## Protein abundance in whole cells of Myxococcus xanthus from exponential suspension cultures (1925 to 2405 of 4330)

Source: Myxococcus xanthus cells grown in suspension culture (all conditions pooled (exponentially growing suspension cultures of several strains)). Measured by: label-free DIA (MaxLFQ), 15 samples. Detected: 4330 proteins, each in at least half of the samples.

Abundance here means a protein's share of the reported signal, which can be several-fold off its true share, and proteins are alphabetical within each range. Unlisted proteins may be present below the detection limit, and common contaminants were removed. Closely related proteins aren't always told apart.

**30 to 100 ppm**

| Gene | Name |
| --- | --- |
| acp | Acyl carrier protein |
| acyP | Acylphosphatase |
| agmI | Adventurous gliding motility protein AgmI |
| argH | Argininosuccinate lyase |
| batA | BatA protein |
| cheB2 | Protein-glutamate methylesterase/protein-glutamine glutaminase 2 |
| cheB3 | Protein-glutamate methylesterase/protein-glutamine glutaminase 3 |
| cheB4 | Protein-glutamate methylesterase/protein-glutamine glutaminase 4 |
| crdA | Sigma-54 dependent DNA-binding reponse regulator CrdA |
| csd3 | CRISPR-associated protein, Csd3 family |
| cysD | Sulfate adenylyltransferase subunit 2 |
| dacB | D-alanyl-D-alanine carboxypeptidase/D-alanyl-D-alanine-endopeptidase |
| dbpA | ATP-independent RNA helicase DbpA |
| difC | Fibril biogenesis regulator DifC |
| difG | Fibril biogenesis regulator DifG |
| dnaB | Replicative DNA helicase |
| dusA | tRNA-dihydrouridine synthase |
| dxs | 1-deoxy-D-xylulose-5-phosphate synthase |
| fabZ | 3-hydroxyacyl-[acyl-carrier-protein] dehydratase FabZ |
| fadJ | Fatty oxidation complex, alpha subunit |
| folD2 | Bifunctional protein FolD 2 |
| frzB | Frizzy aggegation protein B |
| frzF | Protein methyltransferase FrzF |
| glcK | Glucokinase |
| glgB | 1,4-alpha-glucan branching enzyme GlgB |
| gspF | General secretion pathway protein F |
| gutQ | GutQ protein |
| hemH | Ferrochelatase |
| hflX | GTPase HflX |
| holA | DNA polymerase III, delta subunit |
| holB | DNA polymerase III, delta' subunit |
| hsfB | Response regulator/sensor histidine kinase HsfB |
| iorA | Isoquinoline 1-oxidoreductase, alpha subunit |
| iorB | Isoquinoline 1-oxidoreductase, beta subunit |
| kamA | L-lysine 2,3-aminomutase |
| katE | Catalase |
| mdoH | Periplasmic glucan biosynthesis protein |
| miaE | tRNA-(MS[2]IO[6]A)-hydroxylase |
| moeA | Molybdopterin biosynthesis MoeA protein |
| mrpA | Sensor histidine kinase MrpA |
| mtnA | Methylthioribose-1-phosphate isomerase |
| murD | UDP-N-acetylmuramoylalanine--D-glutamate ligase |
| murF | UDP-N-acetylmuramoyl-tripeptide--D-alanyl-D-alanine ligase |
| murI | Glutamate racemase |
| mutM | Formamidopyrimidine-DNA glycosylase |
| MXAN_0010 | CapA family protein |
| MXAN_0018 | Serine/threonine kinase family protein |
| MXAN_0029 | PilZ domain-containing protein |
| MXAN_0034 | Hydrolase, haloacid dehalogenase-like family |
| MXAN_0052 | DUF2169 domain-containing protein |
| MXAN_0063 | PilZ domain-containing protein |
| MXAN_0085 | Uncharacterized protein |
| MXAN_0093 | MIP18 family-like domain-containing protein |
| MXAN_0120 | Uncharacterized protein |
| MXAN_0134 | Uncharacterized protein |
| MXAN_0159 | Uncharacterized protein |
| MXAN_0191 | Fatty acid hydroxylase |
| MXAN_0193 | Uncharacterized protein |
| MXAN_0204 | Methyltransferase type 11 domain-containing protein |
| MXAN_0214 | Transcriptional regulator, TetR family |
| MXAN_0220 | Hydrolase, alpha/beta fold family |
| MXAN_0231 | Uncharacterized protein |
| MXAN_0267 | Metallophosphoesterase |
| MXAN_0285 | Ankyrin repeat protein |
| MXAN_0289 | Putative membrane protein |
| MXAN_0309 | ATPase, AAA family |
| MXAN_0331 | 2-oxoadipate dioxygenase/decarboxylase |
| MXAN_0339 | Uncharacterized protein |
| MXAN_0343 | TIGR02265 family protein |
| MXAN_0361 | Type 4 pilus biogenesis operon protein |
| MXAN_0367 | DUF1279 domain-containing protein |
| MXAN_0375 | Putative lipoprotein |
| MXAN_0376 | Putative lipoprotein |
| MXAN_0448 | Dual specificity phosphatase |
| MXAN_0451 | PAP2 family protein |
| MXAN_0470 | Hydrolase, alpha/beta fold family |
| MXAN_0518 | Putative TonB-dependent receptor |
| MXAN_0534 | Putative lipoprotein |
| MXAN_0564 | ATP-grasp domain-containing protein |
| MXAN_0607 | Aldehyde dehydrogenase family protein |
| MXAN_0637 | Peptidase, M48 family |
| MXAN_0651 | DUF3037 domain-containing protein |
| MXAN_0676 | Aha1 domain protein |
| MXAN_0715 | Response regulator |
| MXAN_0737 | Putative RNA polymerase-associated protein RapA |
| MXAN_0745 | Uncharacterized protein |
| MXAN_0748 | ABC transporter, ATP-binding protein/permease protein |
| MXAN_0753 | Oxidoreductase, NAD-binding |
| MXAN_0756 | Putative lipoprotein |
| MXAN_0772 | Iron ABC transporter, ATP-binding protein |
| MXAN_0793 | Putative lipoprotein |
| MXAN_0880 | PEGA domain-containing protein |
| MXAN_0936 | Glutaminyl-peptide cyclotransferase family protein |
| MXAN_0957 | DUF3137 domain-containing protein |
| MXAN_0976 | Putative lipoprotein |
| MXAN_0977 | Di-haem cytochrome-c peroxidase |
| MXAN_0981 | Iron-sulfur cluster-binding protein, Rieske family |
| MXAN_1038 | DUF2780 domain-containing protein |
| MXAN_1040 | Sulfatase family protein |
| MXAN_1059 | Organic solvent tolerance-like N-terminal domain-containing protein |
| MXAN_1067 | Uncharacterized protein |
| MXAN_1097 | Efflux ABC transporter, permease/ATP-binding protein |
| MXAN_1106 | PT repeat/DnaJ domain/tetratricopeptide repeat protein |
| MXAN_1131 | RDD domain-containing protein |
| MXAN_1142 | Uncharacterized protein |
| MXAN_1147 | Uncharacterized protein |
| MXAN_1168 | Co-chaperone DjlA N-terminal domain-containing protein |
| MXAN_1175 | Phospholipase/carboxylesterase family protein |
| MXAN_1181 | DUF4178 domain-containing protein |
| MXAN_1243 | Lipoprotein |
| MXAN_1273 | Adenylate and guanylate cyclase catalytic domain protein |
| MXAN_1324 | Tetratricopeptide repeat protein |
| MXAN_1328 | Tetratricopeptide repeat protein |
| MXAN_1329 | Outer membrane beta-barrel domain-containing protein |
| MXAN_1337 | Putative lipoprotein |
| MXAN_1340 | GMC family oxidoreductase |
| MXAN_1355 | Uncharacterized protein |
| MXAN_1364 | GTP pyrophosphokinase |
| MXAN_1367 | Prepilin-type N-terminal cleavage/methylation domain protein |
| MXAN_1368 | Putative prepilin-type N-terminal cleavage/methylation domain protein |
| MXAN_1369 | Prepilin-type N-terminal cleavage/methylation domain protein |
| MXAN_1375 | Hydrolase, alpha/beta fold family |
| MXAN_1377 | ABC transporter, ATP-binding protein |
| MXAN_1392 | Uncharacterized protein |
| MXAN_1400 | Putative 3-dehydroquinate dehydratase |
| MXAN_1418 | Uncharacterized protein |
| MXAN_1438 | CinA-like protein |
| MXAN_1439 | Putative membrane protein |
| MXAN_1479 | Metallo-beta-lactamase family protein |
| MXAN_1481 | MaoC domain protein |
| MXAN_1515 | Thioesterase family protein |
| MXAN_1535 | Membrane protein, TerC family |
| MXAN_1547 | ABC transporter, ATP-binding protein |
| MXAN_1556 | Putative DNA-3-methyladenine glycosylase |
| MXAN_1565 | Sigma-54 dependent transcriptional regulator, Fis family |
| MXAN_1566 | Uncharacterized protein |
| MXAN_1569 | Putative cytochrome c |
| MXAN_1602 | Putative O-methyltransferase |
| MXAN_1626 | Uncharacterized protein |
| MXAN_1732 | Conserved domain protein |
| MXAN_1766 | RibD domain protein |
| MXAN_1801 | RibD domain protein |
| MXAN_1818 | Uncharacterized protein |
| MXAN_1910 | LD-carboxypeptidase family protein |
| MXAN_1955 | Cys/Met metabolism PLP-dependent enzyme |
| MXAN_1963 | Protein tyrosine phosphatase |
| MXAN_1979 | ThiF domain protein |
| MXAN_1981 | Lipoprotein |
| MXAN_1986 | Nucleoside triphosphate pyrophosphatase |
| MXAN_2082 | RNA methyltransferase, TrmH family |
| MXAN_2083 | Vegetative protein |
| MXAN_2094 | DUF6484 domain-containing protein |
| MXAN_2154 | NADP oxidoreductase, coenzyme F420-dependent |
| MXAN_2160 | Putative lipoprotein |
| MXAN_2177 | Putative serine/threonine protein kinase |
| MXAN_2253 | Putative peptidase, S37 family |
| MXAN_2270 | Lipoprotein |
| MXAN_2274 | TRAP transporter solute receptor, TAXI family |
| MXAN_2277 | Putative lipoprotein |
| MXAN_2285 | Acetyl-CoA hydrolase/transferase family protein |
| MXAN_2291 | Uncharacterized protein |
| MXAN_2312 | NAD glycohydrolase translocation F5/8 type C domain-containing protein |
| MXAN_2326 | Aldehyde dehydrogenase family protein |
| MXAN_2329 | Acetyltransferase, GNAT family |
| MXAN_2360 | Putative arginyl-tRNA--protein transferase |
| MXAN_2365 | Uncharacterized protein |
| MXAN_2405 | Oligopeptide transporter, OPT family |
| MXAN_2407 | ABC transporter, ATP-binding protein |
| MXAN_2409 | SnoaL-like domain-containing protein |
| MXAN_2415 | Pseudouridine synthase |
| MXAN_2428 | ABC3 transporter permease C-terminal domain-containing protein |
| MXAN_2437 | RNA polymerase sigma factor, FliA/WhiG/SigD family |
| MXAN_2441 | FliH family protein |
| MXAN_2442 | ATPase, FliI/YscN family |
| MXAN_2444 | Flagellar hook-length control protein-like C-terminal domain-containing protein |
| MXAN_2455 | Uncharacterized protein |
| MXAN_2516 | Sigma-54 dependent DNA-binding response regulator |
| MXAN_2527 | Putative membrane protein |
| MXAN_2530 | EAL domain protein |
| MXAN_2544 | Phosphatidate phosphatase APP1 catalytic domain-containing protein |
| MXAN_2586 | Serine/threonine protein kinase |
| MXAN_2588 | Rhodanese/MoeB/ThiF domain protein |
| MXAN_2592 | Glycerophosphoryl diester phosphodiesterase family protein |
| MXAN_2596 | Serine/threonine protein kinase |
| MXAN_2598 | Uncharacterized protein |
| MXAN_2614 | PAP2 family protein |
| MXAN_2615 | Acetyltransferase, GNAT family |
| MXAN_2658 | Type II/IV secretion system protein |
| MXAN_2690 | TldD/PmbA family protein |
| MXAN_2697 | HAD-superfamily hydrolase, subfamily IA, variant 3 |
| MXAN_2716 | Conserved domain protein |
| MXAN_2782 | Uncharacterized protein |
| MXAN_2785 | Sensory box histidine kinase/response regulator |
| MXAN_2788 | Rieske 2Fe-2S domain protein |
| MXAN_2793 | Putative lipoprotein |
| MXAN_2798 | Polyketide/non-ribosomal peptide synthetase |
| MXAN_2807 | GSPII_E domain/HD domain/response regulator |
| MXAN_2841 | Aldehyde dehydrogenase family protein |
| MXAN_2866 | Putative lipoprotein |
| MXAN_2897 | FtsH ternary system domain-containing protein |
| MXAN_2899 | FtsH ternary system domain-containing protein |
| MXAN_2924 | General secretory system II protein E, N-terminal domain protein |
| MXAN_2959 | Putative long-chain-fatty-acid--CoA ligase |
| MXAN_2993 | Conserved domain protein |
| MXAN_3005 | Biopolymer transporter ExbD |
| MXAN_3082 | Uncharacterized protein |
| MXAN_3083 | Social motility and stimulation tgl protein |
| MXAN_3098 | Histidine kinase |
| MXAN_3113 | FruC protein |
| MXAN_3120 | Uncharacterized protein |
| MXAN_3130 | Putative D-alanyl-D-alanine carboxypeptidase/D-alanyl-D-alanine-endopeptidase |
| MXAN_3131 | Recombination-associated protein RdgC |
| MXAN_3145 | Lipoprotein |
| MXAN_3195 | ATPase, AAA family |
| MXAN_3199 | DAC domain-containing protein |
| MXAN_3207 | UPF0033 domain-containing protein |
| MXAN_3241 | RNA signal recognition particle |
| MXAN_3349 | DnaJ domain protein |
| MXAN_3381 | Sigma-54 dependent transcriptional regulator, Fis family |
| MXAN_3390 | Fatty acid desaturase family protein |
| MXAN_3398 | FAD-dependent oxidoreductase |
| MXAN_3417 | Putative lipoprotein |
| MXAN_3437 | Molybdopterin-binding domain protein |
| MXAN_3439 | Acetyltransferase, GNAT family |
| MXAN_3471 | Putative lipoprotein |
| MXAN_3495 | Fatty acid desaturase family protein |
| MXAN_3505 | Predicted DNA-binding protein ribbon-helix-helix domain-containing protein |
| MXAN_3518 | Putative long-chain-fatty-acid--CoA ligase |
| MXAN_3523 | Putative shikimate 5-dehydrogenase |
| MXAN_3546 | UPF0109 protein MXAN_3546 |
| MXAN_3550 | Chromosome segregation protein SMC |
| MXAN_3569 | O-methyltransferase |
| MXAN_3570 | DUF1449 family protein |
| MXAN_3574 | von Willebrand factor type A domain protein |
| MXAN_3575 | VOC domain-containing protein |
| MXAN_3602 | Putative endonuclease Z1 domain-containing protein |
| MXAN_3605 | Response regulator |
| MXAN_3635 | Non-ribosomal peptide synthase/polyketide synthase |
| MXAN_3640 | Siderophore biosynthesis aminotransferase |
| MXAN_3650 | Putative permease |
| MXAN_3687 | Pentapeptide repeat domain protein |
| MXAN_3691 | DUF4382 domain-containing protein |
| MXAN_3693 | Serine/threonine protein kinase |
| MXAN_3702 | Transcriptional regulator, Fur family |
| MXAN_3709 | HAD superfamily (Subfamily IG) hydrolase, 5'-nucleotidase |
| MXAN_3718 | ABC transporter, ATP-binding protein |
| MXAN_3738 | Response regulator |
| MXAN_3740 | Uncharacterized protein |
| MXAN_3756 | Tim44-like domain-containing protein |
| MXAN_3758 | YtxH domain-containing protein |
| MXAN_3782 | Cyclic nucleotide-binding domain protein |
| MXAN_3788 | PilZ domain-containing protein |
| MXAN_3796 | Conserved domain protein |
| MXAN_3801 | Uncharacterized protein |
| MXAN_3811 | Sigma-54 dependent DNA-binding reponse regulator |
| MXAN_3921 | Cytochrome c family protein |
| MXAN_3943 | Cytochrome P450 family protein |
| MXAN_3961 | DUF8173 domain-containing protein |
| MXAN_3972 | Hydrolase, alpha/beta fold family |
| MXAN_3978 | Putative acyl-CoA dehydrogenase |
| MXAN_3986 | ABC transporter, ATP-binding protein |
| MXAN_3989 | Uncharacterized protein |
| MXAN_4003 | Oxidoreductase, aldo/keto reductase family |
| MXAN_4011 | Uncharacterized protein |
| MXAN_4030 | Lipoprotein |
| MXAN_4043 | Putative sensor histidine kinase |
| MXAN_4055 | Uncharacterized protein |
| MXAN_4063 | Asparagine synthetase domain-containing protein |
| MXAN_4067 | ThiS family protein |
| MXAN_4069 | ThiFdomain/MoeZ/MoeB domain protein |
| MXAN_4070 | Uncharacterized protein |
| MXAN_4076 | DUF2378 family protein |
| MXAN_4084 | Cyclic nucleotide-binding domain protein |
| MXAN_4099 | DUF4177 domain-containing protein |
| MXAN_4102 | ABC transporter, ATP-binding protein |
| MXAN_4104 | Uncharacterized protein |
| MXAN_4145 | Radical SAM domain protein |
| MXAN_4181 | Uncharacterized protein |
| MXAN_4188 | Adenylate/guanylate cyclase domain protein |
| MXAN_4216 | Tetratricopeptide repeat/ClpX C4-type zinc finger protein |
| MXAN_4220 | Uncharacterized protein |
| MXAN_4269 | DUF4440 domain-containing protein |
| MXAN_4341 | Oxidoreductase alpha (Molybdopterin) subunit |
| MXAN_4344 | Putative lipoprotein |
| MXAN_4346 | Class II glutamine amidotransferase domain protein |
| MXAN_4349 | YjeF-like protein |
| MXAN_4358 | Pirin family protein |
| MXAN_4393 | Uracil-DNA glycosylase, family 4 |
| MXAN_4394 | Thioesterase domain protein |
| MXAN_4429 | NAD(P)H quinone oxidoreductase, PIG3 family |
| MXAN_4437 | Glyoxalase family protein |
| MXAN_4438 | Response regulator |
| MXAN_4447 | Tetratricopeptide repeat protein |
| MXAN_4469 | Tetratricopeptide repeat protein |
| MXAN_4531 | Phytanoyl-CoA dioxygenase |
| MXAN_4534 | Chitinase, class I |
| MXAN_4557 | Serine/threonine kinase family protein |
| MXAN_4570 | Uncharacterized protein |
| MXAN_4590 | Tetratricopeptide repeat protein |
| MXAN_4593 | Serine hydroxymethyltransferase-like domain-containing protein |
| MXAN_4596 | Non-ribosomal peptide synthase |
| MXAN_4597 | Putative methyltransferase |
| MXAN_4598 | Non-ribosomal peptide synthase |
| MXAN_4621 | Glycosyl transferase family protein |
| MXAN_4627 | TPR domain protein |
| MXAN_4645 | Response regulator |
| MXAN_4669 | MotA/TolQ/ExbB proton channel family protein |
| MXAN_4677 | Uncharacterized protein |
| MXAN_4683 | DAGKc domain-containing protein |
| MXAN_4716 | Putative ABC transporter, permease/ATP-binding protein |
| MXAN_4735 | Putative membrane protein |
| MXAN_4737 | HDIG domain protein |
| MXAN_4779 | Ser/Thr protein phosphatase family protein |
| MXAN_4804 | Type VI secretion protein IcmF |
| MXAN_4814 | Putative lipoprotein |
| MXAN_4841 | Putative serine/threonine protein kinase |
| MXAN_4842 | Serine/threonine protein kinase |
| MXAN_4858 | TIGR04552 family protein |
| MXAN_4877 | Aspartokinase |
| MXAN_4911 | Discoidin domain-containing protein |
| MXAN_4958 | DNA-binding protein |
| MXAN_4962 | Phospholipase C/D domain-containing protein |
| MXAN_4965 | PatA-like N-terminal domain-containing protein |
| MXAN_4974 | Probable transcriptional regulatory protein MXAN_4974 |
| MXAN_5003 | Iron-sulfur cluster assembly accessory protein |
| MXAN_5020 | 3-hydroxy-3-methylglutaryl coenzyme A reductase |
| MXAN_5053 | Response regulator/GGDEF/GAF domain protein |
| MXAN_5112 | Na+/H+ antiporter |
| MXAN_5160 | DoxD-like family protein |
| MXAN_5167 | Efflux ABC transporter, permease/ATP-binding protein |
| MXAN_5168 | ABC transporter ATP-binding protein |
| MXAN_5181 | Penicillin-binding protein, 1A family |
| MXAN_5196 | PatA-like N-terminal domain-containing protein |
| MXAN_5243 | Putative lipoprotein |
| MXAN_5252 | GST N-terminal domain-containing protein |
| MXAN_5300 | Outer membrane protein beta-barrel domain-containing protein |
| MXAN_5324 | Uncharacterized protein |
| MXAN_5330 | NADAR domain-containing protein |
| MXAN_5335 | Glycosyl transferase, group 2 family protein |
| MXAN_5339 | Frataxin family protein |
| MXAN_5340 | Response regulator/GGDEF domain protein |
| MXAN_5351 | SNF2/helicase domain protein |
| MXAN_5367 | Glycosyl transferase, group 2 family protein |
| MXAN_5372 | Fatty oxidation complex, beta subunit |
| MXAN_5386 | Metallo-beta-lactamase domain-containing protein |
| MXAN_5411 | DGPF domain protein |
| MXAN_5455 | TP-1001-like C-terminal domain-containing protein |
| MXAN_5478 | LysM domain protein |
| MXAN_5482 | Putative helicase |
| MXAN_5491 | Outer membrane protein beta-barrel domain-containing protein |
| MXAN_5499 | Tetratricopeptide repeat protein |
| MXAN_5571 | Uncharacterized protein |
| MXAN_5574 | Nicotinamidase |
| MXAN_5578 | 1-acyl-sn-glycerol-3-phosphate acyltransferase |
| MXAN_5579 | Putative lysyl-tRNA synthetase-related protein GenX |
| MXAN_5580 | Chromosome segregation protein SMC |
| MXAN_5598 | OmpA domain protein |
| MXAN_5616 | Acyl-CoA dehydrogenase |
| MXAN_5626 | Uncharacterized protein |
| MXAN_5633 | Uncharacterized protein |
| MXAN_5659 | Putative batE protein |
| MXAN_5664 | MxaA protein |
| MXAN_5665 | VWFA domain-containing protein |
| MXAN_5718 | C4-type zinc finger domain protein, DksA/TraR family |
| MXAN_5749 | Uncharacterized protein |
| MXAN_5759 | Phosphatase, Ppx/GppA family |
| MXAN_5773 | Putative lipoprotein |
| MXAN_5792 | Putative lipoprotein |
| MXAN_5807 | Putative membrane protein |
| MXAN_5811 | MttA/Hcf106 family domain protein |
| MXAN_5819 | Conserved domain protein |
| MXAN_5827 | Stress response protein |
| MXAN_5837 | Bacterial Ig-like domain (Group 1)/fibronectin type III domain protein |
| MXAN_5846 | Peptidase M14 carboxypeptidase A domain-containing protein |
| MXAN_5853 | Sigma-54 dependent DNA-binding response regulator |
| MXAN_5902 | Putative homoserine-O-acetyltransferase |
| MXAN_5909 | Uncharacterized oxidoreductase MXAN_5909 |
| MXAN_5911 | Penicillin-binding protein, 1A family |
| MXAN_5912 | Pseudouridine synthase |
| MXAN_5935 | Purine nucleoside phosphorylase |
| MXAN_6016 | Oxidoreductase, NAD-dependent |
| MXAN_6018 | RNA methylase family protein |
| MXAN_6044 | TonB-dependent receptor |
| MXAN_6045 | Putative lipoprotein |
| MXAN_6057 | Glyoxalase family protein |
| MXAN_6060 | Amine oxidase, flavin-containing |
| MXAN_6093 | GNAT family N-acetyltransferase |
| MXAN_6152 | Uncharacterized protein |
| MXAN_6213 | Delta-60 repeat domain-containing protein |
| MXAN_6257 | Metallo-beta-lactamase domain-containing protein |
| MXAN_6265 | Monooxygenase, FAD-dependent |
| MXAN_6415 | Ompa-related protein |
| MXAN_6424 | Acetyltransferase, GNAT family |
| MXAN_6456 | Putative ABC transporter, periplasmic substrate-binding protein |
| MXAN_6489 | Iron-sulfur cluster-binding protein, Rieske family |
| MXAN_6515 | YchJ-like middle NTF2-like domain-containing protein |
| MXAN_6534 | PTS system, mannose/fructose/sorbose family, IIB component |
| MXAN_6535 | PTS system, mannose/fructose/sorbose family, IIA component |
| MXAN_6566 | HIT domain protein |
| MXAN_6576 | Iron-binding protein |
| MXAN_6605 | DnaK family protein |
| MXAN_6616 | G domain-containing protein |
| MXAN_6618 | Putative lipoprotein |
| MXAN_6628 | Putative O-methyltransferase |
| MXAN_6631 | Oxidoreductase, short-chain dehydrogenase/reductase family |
| MXAN_6650 | Uncharacterized protein |
| MXAN_6663 | Putative branched chain amino acid ABC transporter, permease protein |
| MXAN_6689 | Putative nickel insertion protein |
| MXAN_6718 | Uncharacterized protein |
| MXAN_6732 | Class II aldolase/adducin domain protein |
| MXAN_6745 | Dehydrogenase, glucose/sorbosone family |
| MXAN_6763 | DUF3467 domain-containing protein |
| MXAN_6765 | ABC transporter, ATP-binding protein |
| MXAN_6804 | MATE efflux family protein |
| MXAN_6823 | Phosphoenolpyruvate kinase |
| MXAN_6828 | Hydrolase, alpha/beta fold family |
| MXAN_6832 | EcsC family protein |
| MXAN_6852 | ATP-dependent protease La (LON) domain protein |
| MXAN_6863 | General secretion protein E N-terminal domain protein |
| MXAN_6865 | Histidine kinase |
| MXAN_6890 | Calcineurin-like phosphoesterase domain-containing protein |
| MXAN_6909 | Putative 3-oxoacyl-(Acyl-carrier-protein) reductase |
| MXAN_6932 | Uncharacterized protein |
| MXAN_6947 | Putative chemotaxis protein, CheW |
| MXAN_6972 | Ser/Thr protein phosphatase family protein |
| MXAN_7004 | Uncharacterized protein |
| MXAN_7011 | AAA+ ATPase domain-containing protein |
| MXAN_7021 | Putative esterase |
| MXAN_7111 | DUF3445 domain-containing protein |
| MXAN_7148 | Putative long-chain fatty acid--CoA ligase |
| MXAN_7163 | Putative bis(5'-nucleosyl)-tetraphosphatase, symmetrical |
| MXAN_7176 | Type II secretion system protein, GspE family |
| MXAN_7178 | Response regulator |
| MXAN_7179 | Putative lipoprotein |
| MXAN_7192 | Hydrolase, NUDIX family |
| MXAN_7208 | Serine/threonine protein kinase |
| MXAN_7233 | Uncharacterized protein |
| MXAN_7309 | HEAT repeat domain-containing protein |
| MXAN_7316 | Transcriptional regulator, TetR family |
| MXAN_7339 | SlyX-like protein |
| MXAN_7387 | Chitinase, class I |
| MXAN_7417 | Polysaccharide biosynthesis/export protein |
| MXAN_7445 | Glycosyl transferase, group 1 family protein |
| MXAN_7449 | Serine acetyltransferase |
| MXAN_7515 | HEAT repeat domain-containing protein |
| MXAN_7516 | Uncharacterized protein |
| natA | Sodium ABC tranporter ATP-binding protein NatA |
| nhaA2 | Na(+)/H(+) antiporter NhaA 2 |
| nla19 | Sigma-54 dependent DNA-binding response regulator Nla19 |
| panB | 3-methyl-2-oxobutanoate hydroxymethyltransferase |
| pcrA | DNA helicase |
| pilI | PilI |
| pip | Proline iminopeptidase |
| pkn2 | Serine/threonine protein kinase Pkn2 |
| ppk | Polyphosphate kinase |
| prtB | Protease B |
| pstB | Phosphate import ATP-binding protein PstB |
| pth | Peptidyl-tRNA hydrolase |
| ptsI | Phosphoenolpyruvate-protein phosphotransferase |
| queE | 7-carboxy-7-deazaguanine synthase |
| recR | Recombination protein RecR |
| ribD | Riboflavin biosynthesis protein RibD |
| rlmN2 | Dual-specificity RNA methyltransferase RlmN 2 |
| rpoE | RNA polymerase sigma-E factor |
| rsmG | Ribosomal RNA small subunit methyltransferase G |
| rtcA | RNA 3'-terminal phosphate cyclase |
| rumA | 23S rRNA (Uracil-5-)-methyltransferase RumA |
| ruvA | Holliday junction branch migration complex subunit RuvA |
| sigE | RNA polymerase sigma factor |
| smc | Chromosome partition protein Smc |
| suhB | Inositol-1-monophosphatase |
| tdk | Thymidine kinase |
| tgt | Queuine tRNA-ribosyltransferase |
| thiD | Phosphomethylpyrimidine kinase |
| thiL | Thiamine-monophosphate kinase |
| thrC | Threonine synthase |
| todK | Histidine kinase |
| tolR | Transport energizing protein TolR |
| uppP | Undecaprenyl-diphosphatase |
| uppS | Isoprenyl transferase |
| xerC | Tyrosine recombinase XerC |